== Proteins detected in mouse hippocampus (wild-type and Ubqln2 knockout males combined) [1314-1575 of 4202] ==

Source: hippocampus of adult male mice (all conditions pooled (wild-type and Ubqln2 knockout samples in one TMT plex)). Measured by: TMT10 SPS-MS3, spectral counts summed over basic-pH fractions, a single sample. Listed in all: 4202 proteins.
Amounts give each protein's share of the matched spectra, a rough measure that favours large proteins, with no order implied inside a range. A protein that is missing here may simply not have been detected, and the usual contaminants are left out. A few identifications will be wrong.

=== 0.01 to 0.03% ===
Abcf2 (ATP-binding cassette sub-family F member 2); Abi2 (Abl interactor 2); Acaa2 (3-ketoacyl-CoA thiolase, mitochondrial); Acot11 (Acyl-coenzyme A thioesterase 11); Adcy1 (Adenylate cyclase type 1); Agpat3 (1-acyl-sn-glycerol-3-phosphate acyltransferase gamma); Agpat4 (1-acyl-sn-glycerol-3-phosphate acyltransferase delta); Ahsa1 (Activator of 90 kDa heat shock protein ATPase homolog 1); Aifm1 (Apoptosis-inducing factor 1, mitochondrial); Amer2 (APC membrane recruitment protein 2); Anxa3 (Annexin A3); Appl2 (DCC-interacting protein 13-beta); Araf (Serine/threonine-protein kinase A-Raf).
Arhgap1 (Rho GTPase-activating protein 1); Arhgap26 (Rho GTPase-activating protein 26); Arhgef6 (Rho guanine nucleotide exchange factor 6); Arpc3 (Actin-related protein 2/3 complex subunit 3); Arpc5 (Actin-related protein 2/3 complex subunit 5); Atcay (Caytaxin); Atg7 (Ubiquitin-like modifier-activating enzyme ATG7); Atp5me (ATP synthase F(0) complex subunit e, mitochondrial); Atp8a2 (Phospholipid-transporting ATPase IB); Atxn10 (Ataxin-10); Auh (Methylglutaconyl-CoA hydratase, mitochondrial); Bcar1 (Breast cancer anti-estrogen resistance protein 1); Bcat1 (Branched-chain-amino-acid aminotransferase, cytosolic).
Bsg (Basigin); Cacnb2 (Voltage-dependent L-type calcium channel subunit beta-2); Cacybp (Calcyclin-binding protein); Cadm4 (Cell adhesion molecule 4); Calb1 (Calbindin); Capn1 (Calpain-1 catalytic subunit); Caprin1 (Caprin-1); Cc2d1a (Coiled-coil and C2 domain-containing protein 1A); Cd81 (CD81 antigen); Cdc37 (Hsp90 co-chaperone Cdc37); Cdh2 (Cadherin-2); Celsr2 (Cadherin EGF LAG seven-pass G-type receptor 2); Chgb (Secretogranin-1).
Cic (Protein capicua homolog); Clstn1 (Calsyntenin-1); Clta (Clathrin light chain A); Clu (Clusterin); Cmas (N-acylneuraminate cytidylyltransferase); Copb1 (Coatomer subunit beta); Copg1 (Coatomer subunit gamma-1); Cops5 (COP9 signalosome complex subunit 5); Coro1b (Coronin-1B); Cox5b (Cytochrome c oxidase subunit 5B, mitochondrial); Cpne5 (Copine-5); Crtac1 (Cartilage acidic protein 1); Ctsb (Cathepsin B).
Cul4a (Cullin-4A); Cyld (Ubiquitin carboxyl-terminal hydrolase CYLD); Cyp46a1 (Cholesterol 24-hydroxylase); Cyth2 (Cytohesin-2); Dcaf5 (DDB1- and CUL4-associated factor 5); Ddx19a (ATP-dependent RNA helicase DDX19A); Dgkq (Diacylglycerol kinase theta); Dgkz (Diacylglycerol kinase zeta); Dhx29 (ATP-dependent RNA helicase DHX29); Diaph2 (Protein diaphanous homolog 2); Dido1 (Death-inducer obliterator 1); Dis3l2 (DIS3-like exonuclease 2); Dmwd (Dystrophia myotonica WD repeat-containing protein).
Dnajc6 (Auxilin); Dock1 (Dedicator of cytokinesis protein 1); Ehd1 (EH domain-containing protein 1); Eif2s2 (Eukaryotic translation initiation factor 2 subunit 2); Eif3b (Eukaryotic translation initiation factor 3 subunit B); Elmo2 (Engulfment and cell motility protein 2); Elp1 (Elongator complex protein 1); Eml2 (Echinoderm microtubule-associated protein-like 2); Epm2aip1 (EPM2A-interacting protein 1); Eps8 (Epidermal growth factor receptor kinase substrate 8); Esd (S-formylglutathione hydrolase); Fam136a (Protein FAM136A); Fech (Ferrochelatase, mitochondrial).
Fkbp5 (Peptidyl-prolyl cis-trans isomerase FKBP5); Flad1 (FAD synthase); Flii (Protein flightless-1 homolog); Foxk1 (Forkhead box protein K1); Frmpd3 (Frmpd3); Frmpd4 (FERM and PDZ domain-containing protein 4); Gabbr1 (Gamma-aminobutyric acid type B receptor subunit 1); Gars1 (Glycine--tRNA ligase); Gatad2b (Transcriptional repressor p66-beta); Gigyf2 (GRB10-interacting GYF protein 2); Glo1 (Lactoylglutathione lyase); Gltp (Glycolipid transfer protein); Gmfb (Glia maturation factor beta).
Gopc (Golgi-associated PDZ and coiled-coil motif-containing protein); Grm1 (Metabotropic glutamate receptor 1); Grpel1 (GrpE protein homolog 1, mitochondrial); Gss (Glutathione synthetase); H1-2 (Histone H1.2); Hdac5 (Histone deacetylase 5); Hgs (Hepatocyte growth factor-regulated tyrosine kinase substrate); Hmgcs1 (Hydroxymethylglutaryl-CoA synthase, cytoplasmic); Ica1 (Islet cell autoantigen 1); Ide (Insulin-degrading enzyme); Impdh2 (Inosine-5'-monophosphate dehydrogenase 2); Ipo9 (Importin-9); Iqgap1 (Ras GTPase-activating-like protein IQGAP1).
Itpa (Inosine triphosphate pyrophosphatase); Jakmip1 (Janus kinase and microtubule-interacting protein 1); Jcad (Junctional cadherin 5-associated protein); Katnal1 (Katanin p60 ATPase-containing subunit A-like 1); Lamb2 (Laminin subunit beta-2); Llgl1 (Lethal(2) giant larvae protein homolog 1); Lrrc40 (Leucine-rich repeat-containing protein 40); Lrrc49 (Leucine-rich repeat-containing protein 49); Lrrc4b (Leucine-rich repeat-containing protein 4B); Ltn1 (E3 ubiquitin-protein ligase listerin); Macroh2a1 (Core histone macro-H2A.1); Maob (Amine oxidase [flavin-containing] B); Map4k3 (Mitogen-activated protein kinase kinase kinase kinase 3).
Matn4 (Matrilin-4); Metap1 (Methionine aminopeptidase 1); Mgll (Monoglyceride lipase); Micall1 (MICAL-like protein 1); Mpdz (Multiple PDZ domain protein); Mpi (Mannose-6-phosphate isomerase); Mtmr1 (Phosphatidylinositol-3-phosphate phosphatase MTMR1); Mtmr6 (Phosphatidylinositol-3,5-bisphosphate 3-phosphatase MTMR6); Mybbp1a (Myb-binding protein 1A); Naa10 (N-alpha-acetyltransferase 10); Nacad (NAC-alpha domain-containing protein 1); Naxd (ATP-dependent (S)-NAD(P)H-hydrate dehydratase); Naxe (NAD(P)H-hydrate epimerase).
Nck2 (Cytoplasmic protein NCK2); Ncor2 (Nuclear receptor corepressor 2); Ndrg3 (Protein NDRG3); Ndufa10 (NADH dehydrogenase [ubiquinone] 1 alpha subcomplex subunit 10, mitochondrial); Ndufb9 (NADH dehydrogenase [ubiquinone] 1 beta subcomplex subunit 9); Ndufc2 (NADH dehydrogenase [ubiquinone] 1 subunit C2); Ndufs8 (NADH dehydrogenase [ubiquinone] iron-sulfur protein 8, mitochondrial); Necap1 (Adaptin ear-binding coat-associated protein 1); Niban2 (Protein Niban 2); Nipsnap2 (Protein NipSnap homolog 2); Nop56 (Nucleolar protein 56); Nptx1 (Neuronal pentraxin-1); Nup155 (Nuclear pore complex protein Nup155).
Oat (Ornithine aminotransferase, mitochondrial); Ocrl (Inositol polyphosphate 5-phosphatase OCRL); Osbpl1a (Oxysterol-binding protein-related protein 1); Pacsin2 (Protein kinase C and casein kinase substrate in neurons protein 2); Pam (Peptidyl-glycine alpha-amidating monooxygenase); Pccb (Propionyl-CoA carboxylase beta chain, mitochondrial); Pcdh7 (Protocadherin 7); Pde10a (cAMP and cAMP-inhibited cGMP 3',5'-cyclic phosphodiesterase 10A); Pde1a (Dual specificity calcium/calmodulin-dependent 3',5'-cyclic nucleotide phosphodiesterase 1A); Pdhx (Pyruvate dehydrogenase protein X component, mitochondrial); Pdpk1 (3-phosphoinositide-dependent protein kinase 1); Pgp (Glycerol-3-phosphate phosphatase); Plxnc1 (Plexin-C1).
Pnn (Pinin); Ppm1a (Protein phosphatase 1A); Ppm1h (Protein phosphatase 1H); Ppp2r5e (Serine/threonine-protein phosphatase 2A 56 kDa regulatory subunit epsilon isoform); Prkar2b (cAMP-dependent protein kinase type II-beta regulatory subunit); Prmt5 (Protein arginine N-methyltransferase 5); Prmt8 (Protein arginine N-methyltransferase 8); Prpf19 (Pre-mRNA-processing factor 19); Prpsap2 (Phosphoribosyl pyrophosphate synthase-associated protein 2); Prr36 (Proline rich 36); Prrt2 (Proline-rich transmembrane protein 2); Prrt3 (Proline-rich transmembrane protein 3); Pspc1 (Paraspeckle component 1).
Pygl (Glycogen phosphorylase, liver form); Qars1 (Glutamine--tRNA ligase); Rabl6 (Rab-like protein 6); Ralgapb (Ral GTPase-activating protein subunit beta); Rap1gap2 (Rap1 GTPase-activating protein 2); Rasa1 (Ras GTPase-activating protein 1); Rbck1 (RanBP-type and C3HC4-type zinc finger-containing protein 1); Rbm10 (RNA-binding protein 10); Rcn2 (Reticulocalbin-2); Reps1 (RalBP1-associated Eps domain-containing protein 1); Rhot1 (Mitochondrial Rho GTPase 1); Rnf14 (E3 ubiquitin-protein ligase RNF14); Rnf214 (RING finger protein 214).
Rnmt (mRNA cap guanine-N(7) methyltransferase); Rpa1 (Replication protein A 70 kDa DNA-binding subunit); Rpl5 (Large ribosomal subunit protein uL18); Rpl7 (Large ribosomal subunit protein uL30); Rptor (Regulatory-associated protein of mTOR); Sacm1l (Phosphatidylinositol-3-phosphatase SAC1); Sarm1 (NAD(+) hydrolase SARM1); Sart1 (U4/U6.U5 tri-snRNP-associated protein 1); Scn2b (Sodium channel regulatory subunit beta-2); Sdk2 (Protein sidekick-2); Sema7a (Semaphorin-7A); Septin4 (Septin-4); Septin6 (Septin-6).
Serpinb1a (Leukocyte elastase inhibitor A); Serpinb9 (Leukocyte elastase inhibitor); Sestd1 (SEC14 domain and spectrin repeat-containing protein 1); Sgsm1 (Small G protein signaling modulator 1); Sh3kbp1 (SH3 domain-containing kinase-binding protein 1); Shisa7 (Protein shisa-7); Skic2 (Superkiller complex protein 2); Slc17a7 (Vesicular glutamate transporter 1); Slc27a4 (Long-chain fatty acid transport protein 4); Slc2a3 (Solute carrier family 2, facilitated glucose transporter member 3); Slc39a12 (Zinc transporter ZIP12); Sltm (SAFB-like transcription modulator); Snta1 (Alpha-1-syntrophin).
Snx27 (Sorting nexin-27); Snx5 (Sorting nexin-5); Sorcs2 (VPS10 domain-containing receptor SorCS2); Sord (Sorbitol dehydrogenase); Sort1 (Sortilin); Spast (Spastin); Spon1 (Spondin-1); Ssb (Lupus La protein homolog); Strn3 (Striatin-3); Suclg2 (Succinate--CoA ligase [GDP-forming] subunit beta, mitochondrial); Syn3 (Synapsin-3); Tacc2 (Transforming acidic coiled-coil-containing protein 2); Tars1 (Threonine--tRNA ligase 1, cytoplasmic).
Tbc1d24 (TBC1 domain family member 24); Tceal5 (Transcription elongation factor A protein-like 5); Tenm1 (Teneurin-1); Tgm2 (Protein-glutamine gamma-glutamyltransferase 2); Thoc2 (THO complex subunit 2); Tiam1 (Rho guanine nucleotide exchange factor TIAM1); Tmcc2 (Transmembrane and coiled-coil domains protein 2); Tmem132b (Transmembrane protein 132B); Tnik (Traf2 and NCK-interacting protein kinase); Tollip (Toll-interacting protein); Traf3 (TNF receptor-associated factor 3); Trnt1 (CCA tRNA nucleotidyltransferase 1, mitochondrial); Ttbk1 (Tau-tubulin kinase 1).
Tub (Tubby protein); Twf2 (Twinfilin-2); Txnrd1 (Thioredoxin reductase 1, cytoplasmic); Ubap2l (Ubiquitin-associated protein 2-like); Ubr1 (E3 ubiquitin-protein ligase UBR1); Ubr3 (E3 ubiquitin-protein ligase UBR3); Ubxn6 (UBX domain-containing protein 6); Upf2 (Regulator of nonsense transcripts 2); Uqcrb (Cytochrome b-c1 complex subunit 7); Uqcrq (Cytochrome b-c1 complex subunit 8); Usp19 (Ubiquitin carboxyl-terminal hydrolase 19); Vldlr (Very low-density lipoprotein receptor); Vps35l (VPS35 endosomal protein-sorting factor-like).
Vps4b (Vacuolar protein sorting-associated protein 4B); Vta1 (Vacuolar protein sorting-associated protein VTA1 homolog); Wdr11 (WD repeat-containing protein 11); Wdr81 (WD repeat-containing protein 81); Wdr91 (WD repeat-containing protein 91); Wipf2 (WAS/WASL-interacting protein family member 2); Wwc2 (Protein WWC2); Xpo5 (Exportin-5); Xrn2 (5'-3' exoribonuclease 2); Zc3h11a (Zinc finger CCCH domain-containing protein 11A); Zfyve1 (Zinc finger FYVE domain-containing protein 1); Znf326 (DBIRD complex subunit ZNF326); Znfx1 (NFX1-type zinc finger-containing protein 1).
Zyg11b (Protein zyg-11 homolog B); Zyx (Zyxin).